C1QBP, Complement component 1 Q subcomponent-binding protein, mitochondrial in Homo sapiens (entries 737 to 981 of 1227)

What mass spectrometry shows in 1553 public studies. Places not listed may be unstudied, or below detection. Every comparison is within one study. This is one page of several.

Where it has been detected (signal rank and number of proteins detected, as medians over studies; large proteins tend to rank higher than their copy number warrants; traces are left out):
bone marrow stromal cells  rank 1100 of 2800 (2 studies, 850 to 1400)
semen  rank 920 of 1800 (1 study)
bronchial epithelial cells (Homo sapiens with Severe acute respiratory syndrome coronavirus 2)  rank 1600 of 5400 (1 study)
HSMM-C3 cells  rank 1400 of 4100 (1 study)
placental villi (Homo sapiens with Zika virus)  rank 1200 of 3200 (1 study)
chorionic villi  rank 860 of 1500 (1 study)
induced neurons  rank 1700 of 5900 (5 studies, 580 to 2600)
lymph node  rank 990 of 2000 (1 study)
testis  rank 1400 of 3900 (2 studies, 1300 to 1500)
lung  rank 1300 of 3400 (9 studies, middle half 1100 to 1400)
HFFF-TERT fibroblasts (Homo sapiens with Vaccinia virus)  rank 1900 of 6900 (2 studies, 1200 to 2500)
endometrial stromal cells  rank 800 of 1300 (1 study)
bone marrow mesenchymal stem cells  rank 1400 of 4000 (3 studies, 1000 to 1900)
myotubes  rank 1100 of 2500 (3 studies, 570 to 1200)
appendix  rank 1000 of 2000 (1 study)
white blood cells  rank 1000 of 2100 (2 studies, 380 to 1700)
placental villi  rank 1300 of 3200 (1 study)
NCI-H1568 cells  rank 1900 of 7200 (1 study)
temporal artery  rank 1500 of 4200 (1 study)
cervical squamous cell carcinoma cells  rank 1900 of 6300 (1 study)
lung airway cells  rank 910 of 1500 (1 study)
honeycomb cyst airway  rank 1400 of 3500 (1 study)
MRC-5 cells  rank 1600 of 4700 (2 studies, 780 to 2500)
blood neutrophils  rank 1500 of 3900 (8 studies, middle half 950 to 1800)
RD cells (Homo sapiens with Enterovirus A71)  rank 1200 of 2600 (1 study)
intervertebral disc (Homo sapiens with Mycobacterium tuberculosis)  rank 890 of 1400 (1 study)
monocyte-derived dendritic cells  rank 1100 of 2100 (1 study)
HCA2 fibroblasts  rank 1100 of 2000 (1 study)
ovarian carcinoma  rank 1600 of 4400 (1 study)
Ishikawa cells  rank 1800 of 5400 (2 studies, 66 to 3500)
ocular surface  rank 980 of 1600 (1 study)
mammary epithelial and breast cancer cell lines  rank 1600 of 4300 (1 study)
neural stem cell spheroids  rank 1300 of 2600 (1 study)
UPMM3 cells  rank 1400 of 3200 (1 study)
fibroblastic foci  rank 1300 of 2700 (1 study)
left atrial appendage  rank 1200 of 2200 (1 study)
prefrontal cortex  rank 1000 of 1600 (3 studies, 490 to 1900)
endothelial cells  rank 1700 of 4300 (1 study)
thoracic aorta  rank 2100 of 6800 (1 study)
motor cortex  rank 1400 of 3000 (1 study)
amygdala  rank 1100 of 1700 (1 study)
liver spheroids  rank 1600 of 3700 (2 studies, 520 to 2700)
KM12L4a cells  rank 2000 of 5600 (1 study)
NCI-H1650 cells  rank 1500 of 3300 (1 study)
telencephalic organoids  rank 2000 of 5900 (1 study)
OKF6/TERT1 cells  rank 1700 of 4100 (1 study)
renal proximal tubular epithelial cells  rank 2300 of 7500 (1 study)
temporal lobe  rank 1700 of 3800 (1 study)
MCF7 and T47D cells  rank 2300 of 7400 (1 study)
pancreatic stroma  rank 1200 of 2000 (1 study)
gastric tumor stroma  rank 1100 of 1500 (1 study)
anterior lens capsule  rank 2000 of 5500 (1 study)
gastric tumor tissue immune cells  rank 1100 of 1600 (1 study)
anus  rank 1400 of 2600 (1 study)
renal proximal tubular epithelial cells (Homo sapiens with BK polyomavirus)  rank 2400 of 7500 (1 study)
rectal cancer  rank 1800 of 4000 (1 study)
skin-derived mast cells  rank 1800 of 4100 (1 study)
parietal cortex  rank 1700 of 3700 (1 study)
neuroepithelial stem cells  rank 1600 of 3200 (1 study)
gingival crevicular fluid (Homo sapiens with microbial community)  rank 1400 of 2500 (1 study)
LM2 cells  rank 2500 of 7400 (1 study)
spleen  rank 1600 of 3200 (1 study)
induced hepatocytes  rank 2200 of 5900 (1 study)
T2 cells  rank 2000 of 4700 (1 study)
HFFF-TERT fibroblasts (Homo sapiens with Human betaherpesvirus 5)  rank 2500 of 7000 (2 studies, 2200 to 2800)
intermediate monocytes  rank 1900 of 4100 (1 study)
VL-17A cells  rank 2400 of 6100 (1 study)
synovial membrane  rank 2500 of 7000 (1 study)
Ewing sarcoma cells  rank 2600 of 7300 (1 study)
diffuse intrinsic pontine glioma cells  rank 1600 of 2600 (1 study)
cortical plate  rank 1600 of 2600 (1 study)
3D bone model  rank 1800 of 3300 (1 study)
osteoblasts  rank 2600 of 7100 (1 study)
MRC-5 cells (Homo sapiens with Simian adenovirus Y25 with Severe acute respiratory syndrome coronavirus 2)  rank 2400 of 5900 (1 study)
bone marrow leukemic blasts  rank 1400 of 2200 (1 study)
ascending colon  rank 1500 of 2300 (1 study)
HaCaT cells (Homo sapiens with Human alphaherpesvirus 1)  rank 2400 of 5800 (1 study)
valve interstitial cells  rank 2800 of 7600 (1 study)
myoblasts  rank 1700 of 2700 (2 studies, 1000 to 2300)
ventricular zone  rank 1700 of 2600 (1 study)
nasal epithelium ALI culture (Homo sapiens with Severe acute respiratory syndrome coronavirus 2)  rank 2200 of 4300 (1 study)
HFFF2 cells (Homo sapiens with Human betaherpesvirus 5)  rank 2700 of 6800 (1 study)
tear fluid  rank 1900 of 3200 (2 studies, 1800 to 2000)
small airway  rank 1700 of 2600 (1 study)
nasal epithelium ALI culture  rank 2200 of 4300 (1 study)
cancer cell lines  rank 2800 of 6900 (2 studies, 880 to 4800)
differentiated neurons  rank 1900 of 3200 (1 study)
WI-38 cells  rank 1700 of 2500 (1 study)
pleura  rank 2600 of 5500 (1 study)
brainstem organoids  rank 1900 of 3000 (1 study)
pelvis bone marrow  rank 2700 of 5500 (1 study)
SNU-423 cells  rank 3000 of 6600 (1 study)
pheochromocytoma cells  rank 2200 of 3600 (1 study)
iPSC-derived cardioids  rank 2700 of 4600 (1 study)
myoblasts (Homo sapiens with Zika virus)  rank 2300 of 3300 (1 study)
HFFF2 cells  rank 3400 of 6700 (1 study)
vertebra bone marrow  rank 3100 of 5400 (1 study)
fibroblasts (Homo sapiens with Murine respirovirus)  rank 3700 of 7300 (1 study)
mesangial cells  rank 3600 of 6800 (1 study)
kidney tubules  rank 3100 of 5000 (1 study)
pancreatic neuroendocrine neoplasm  rank 3800 of 7000 (1 study)
SEM cells  rank 4200 of 8100 (1 study)
HLE-B3 cells  rank 3200 of 4600 (1 study)
fibroblasts (Homo sapiens with Human betaherpesvirus 5)  rank 3900 of 6900 (1 study)
tumor  rank 3700 of 6200 (1 study)
D283 Med cells  rank 4700 of 9600 (1 study)
Flp-In T-REx 293 cells  rank 5700 of 8300 (1 study)

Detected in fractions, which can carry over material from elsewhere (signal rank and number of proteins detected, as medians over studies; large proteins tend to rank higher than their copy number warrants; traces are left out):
HAP1 cells, mitochondria  rank 9 of 2700 (1 study)
HEK293 cells, mitochondria  rank 10 of 3100 (6 studies, 5 to 27)
HEK293F cells, microsomes  rank 12 of 3500 (1 study)
JEG-3 cells, extracellular vesicles  rank 12 of 1600 (1 study)
HEK293T cells, mitochondria  rank 17 of 2800 (3 studies, 6 to 61)
MDA-MB-231 cells, mitochondria  rank 19 of 2100 (1 study)
MCF-12F cells, mitochondria  rank 20 of 2100 (1 study)
SH-SY5Y cells, mitochondria  rank 35 of 3000 (1 study)
HD-MB03 cells, nucleus  rank 37 of 2200 (1 study)
K562 cells, lysosomes  rank 52 of 3700 (1 study)
T47D cells, mitochondria  rank 39 of 2100 (1 study)
16HBE14o- cells, microvesicles  rank 58 of 3800 (1 study)
HepG2 cells, mitochondria  rank 41 of 1700 (1 study)
SH-SY5Y cells, extracellular neuromelanin-like granules  rank 50 of 1900 (1 study)
LAPC-4 cells, extracellular vesicles  rank 98 of 5600 (1 study)
U2OS cells, mitochondrial membranes  rank 88 of 3600 (1 study)
U2OS cells, mitochondria-enriched membranes  rank 94 of 3900 (1 study)
PC-3 cells, membranes  rank 110 of 4600 (1 study)
IMR-90 cells, soluble fraction  rank 150 of 7100 (1 study)
HEK293 cells, nucleoplasm  rank 110 of 3700 (2 studies, 5 to 210)
SH-SY5Y cells, plasma membrane  rank 120 of 4600 (1 study)
HEK293 cells, soluble fraction  rank 120 of 4300 (1 study)
fibroblasts, mitochondria-enriched membranes  rank 100 of 3100 (1 study)
HCT116 cells, mitochondria  rank 84 of 1900 (2 studies, 39 to 130)
MM.1S cells, cell surface  rank 120 of 2900 (1 study)
kidney organoids, cellular fraction  rank 140 of 4100 (1 study)
K562 cells, mitochondria soluble fraction  rank 100 of 2200 (1 study)
U2OS cells, mitochondria  rank 120 of 2100 (1 study)
HEK293 cells, nucleus  rank 90 of 1200 (1 study)
K562 cells, lysosomal insoluble fraction  rank 160 of 3600 (1 study)
HCT116 cells, nucleus  rank 160 of 3500 (3 studies, 140 to 160)
pancreatic cancer cell lines, nucleus  rank 150 of 2800 (1 study)
fibroblasts, mitochondria  rank 140 of 2300 (1 study)
C-33 A cells, cytoplasm  rank 140 of 2300 (1 study)
BEAS-2B cells, cytoplasm  rank 180 of 3800 (1 study)
HCT116 cells, cytoplasm  rank 160 of 3000 (2 studies, 57 to 260)
NCCIT cells, membranes  rank 170 of 3400 (1 study)
DOK cells, migrasomes  rank 140 of 2300 (1 study)
BEAS-2B cells, nucleus  rank 180 of 3600 (1 study)
HCT116 cells, membranes  rank 170 of 3100 (2 studies, 100 to 230)
16HBE14o- cells, microvesicles (Homo sapiens with Mycobacteroides abscessus)  rank 210 of 4500 (1 study)
HEK293 cells, exported nanoparticle-condensate complexes  rank 160 of 2500 (1 study)
BV-173 cells, cell surface  rank 160 of 2500 (1 study)
JEG-3 cells, extracellular vesicles (Homo sapiens with Zika virus)  rank 130 of 1600 (1 study)
OMM2.5 cells, extracellular vesicles  rank 130 of 1600 (1 study)
HEK293 cells, chromatin  rank 220 of 4500 (1 study)
brain white matter, myelin  rank 230 of 4600 (1 study)
BLaER1 cells, chromatin  rank 240 of 4800 (1 study)
MIA PaCa-2 cells, membranes  rank 170 of 2300 (1 study)
K562 cells, mitochondria  rank 200 of 3100 (1 study)
MDA-MB-231 cells, membranes  rank 240 of 4300 (1 study)
apoptotic bodies, extracellular vesicles  rank 180 of 2200 (1 study)
kidney organoids, extracellular matrix  rank 230 of 3500 (1 study)
brain microvascular endothelial cells, culture medium  rank 160 of 1700 (1 study)
MDS-L cells, nucleus  rank 190 of 2400 (1 study)
SK-N-AS cells, plasma membrane  rank 270 of 4400 (1 study)
pancreatic cancer cell lines, cell surface  rank 250 of 3600 (1 study)
neuroblastoma tumoroids, culture medium  rank 150 of 1200 (1 study)
RKO cells, culture medium  rank 200 of 2200 (1 study)
SiHa cells, cytoplasm  rank 200 of 2200 (1 study)
HEK293T cells, mitoribosomes  rank 110 of 580 (1 study)
THP-1 cells, culture medium  rank 200 of 2000 (1 study)
HEK293T cells, FUS droplets  rank 230 of 2400 (1 study)
HEK293F cells, cytoplasm  rank 360 of 5700 (1 study)
NB-EBC1 cells, plasma membrane  rank 340 of 5000 (1 study)
liver, mitochondria  rank 110 of 480 (1 study)
MCF7 cells, membrane and organelle fraction  rank 210 of 1800 (1 study)
HEK293T cells, lysosomes  rank 260 of 2700 (1 study)
RPMI 8226 cells, cell surface  rank 240 of 2400 (1 study)
MIA PaCa-2 cells, soluble fraction  rank 220 of 2000 (1 study)
HEK293T cells, gel filtration complex fractions  rank 200 of 1500 (1 study)
HEK293 cells, Sarkosyl-soluble fraction  rank 300 of 3300 (1 study)
virions (Human betaherpesvirus 5 with Homo sapiens)  rank 280 of 2800 (1 study)
Kelly cells, plasma membrane  rank 310 of 3400 (1 study)
neuroblastoma xenograft, plasma membrane  rank 360 of 4300 (1 study)
substantia nigra, synaptosomes  rank 180 of 1100 (1 study)
HEK293T cells, culture medium  rank 220 of 1600 (1 study)
glioblastoma cells, mitochondria-associated membranes  rank 500 of 7500 (1 study)
aorta, anion exchange early peak  rank 200 of 1200 (1 study)
IMR-5 cells, plasma membrane  rank 400 of 4500 (1 study)
SK-N-BE(2)-C cells, plasma membrane  rank 420 of 4900 (1 study)
tumoroids, culture medium  rank 170 of 760 (1 study)
middle frontal gyrus, membranes  rank 250 of 1700 (1 study)
engineered vascular tissue, soluble extract  rank 550 of 8100 (1 study)
HEK293 cells, culture medium  rank 220 of 1300 (1 study)
HepG2 cells, culture medium  rank 210 of 1100 (1 study)
kidney tubulointerstitium, extracellular matrix-enriched fraction  rank 250 of 1500 (1 study)
induced pluripotent stem cells, mitochondria-enriched membranes  rank 380 of 3300 (1 study)
Jurkat cells, SMA-resistant membranes  rank 260 of 1500 (1 study)
MDA-MB-231 cells, extracellular vesicles  rank 270 of 1600 (2 studies, 260 to 280)
SW480 cells, culture medium  rank 490 of 5100 (1 study)
MDA-MB-231 cells, perchloric acid-soluble fraction  rank 160 of 540 (1 study)
Man-13 embryonic stem cells, culture medium  rank 340 of 2300 (1 study)
Caco-2 cells, membranes  rank 360 of 2600 (1 study)
cerebral cortex, synaptosomes  rank 210 of 840 (1 study)
retina, lysis buffer extract  rank 470 of 4400 (1 study)
HEK293F cells, nucleus  rank 530 of 5100 (1 study)
LNCaP cells, extracellular vesicles  rank 470 of 3800 (1 study)
glioblastoma cells, culture medium  rank 370 of 2300 (2 studies, 330 to 410)
IMR-90 cells, lysosomes  rank 280 of 1300 (1 study)
blood plasma, extracellular vesicles  rank 340 of 1900 (2 studies, 250 to 420)
AMO-1 cells, cell surface  rank 420 of 2800 (2 studies, 190 to 640)
trophectoderm stem cells, nanovesicles  rank 360 of 2100 (1 study)
skeletal muscle, mitochondria-enriched fraction  rank 260 of 1100 (1 study)
glomerulus, extracellular matrix-enriched fraction  rank 260 of 1100 (1 study)
K562 cells, mitochondria insoluble fraction  rank 410 of 2700 (1 study)
skin, amyloid fibril extract  rank 350 of 1900 (1 study)
retinal pigment epithelium, mitochondria-enriched fraction  rank 530 of 4100 (1 study)
DiFi cells, supermeres  rank 270 of 1100 (2 studies, 110 to 440)
fibroblasts, organelles  rank 690 of 6700 (1 study)
MIA PaCa-2 cells, culture medium  rank 430 of 2600 (2 studies, 340 to 520)
Ewing sarcoma xenograft tumors, plasma membrane (Homo sapiens with Mus musculus)  rank 370 of 1800 (1 study)
hippocampus, RIPA buffer extract  rank 560 of 4200 (1 study)
SU-DHL-5 cells, chromatin  rank 510 of 3400 (1 study)
SEM cells, cell surface  rank 420 of 2400 (1 study)
NBL-S cells, plasma membrane  rank 610 of 4800 (1 study)
NGP cells, plasma membrane  rank 640 of 5500 (1 study)
naive pluripotent stem cells, chromatin  rank 660 of 5600 (1 study)
retina, RIPA buffer extract  rank 610 of 4600 (1 study)
HCT116 cells, culture medium  rank 450 of 2500 (1 study)
hippocampus, lysis buffer extract  rank 600 of 4300 (1 study)
SHEP21N cells, membranes  rank 520 of 3200 (1 study)
keratinocytes, culture medium  rank 380 of 1600 (1 study)
TOM-1 cells, cell surface  rank 450 of 2300 (1 study)
lung cancer cell lines, culture medium  rank 610 of 4100 (1 study)
A549 cells, late endosomes (Homo sapiens with Influenza A virus)  rank 820 of 7200 (1 study)
RS4;11 cells, cell surface  rank 510 of 2600 (1 study)
fibroblasts, organelles (Homo sapiens with Murine respirovirus)  rank 810 of 6700 (1 study)
NLF cells, plasma membrane  rank 660 of 4300 (1 study)
Huh7 cells, cytoplasm  rank 760 of 5700 (1 study)
HEK293 cells, polysome fractions 9-10  rank 540 of 2900 (1 study)
KU812 cells, RNA-binding proteome  rank 380 of 1400 (1 study)
liver, low-speed pellet  rank 600 of 3600 (1 study)
KBM-7 cells, chromatin  rank 570 of 3200 (1 study)
SUP-B15 cells, cell surface  rank 490 of 2300 (1 study)
MDA-MB-231 cells, cytosol  rank 660 of 4200 (1 study)
glomerulus, cellular fraction  rank 490 of 2300 (1 study)
OVCAR-8 cells, cell surface  rank 380 of 1300 (1 study)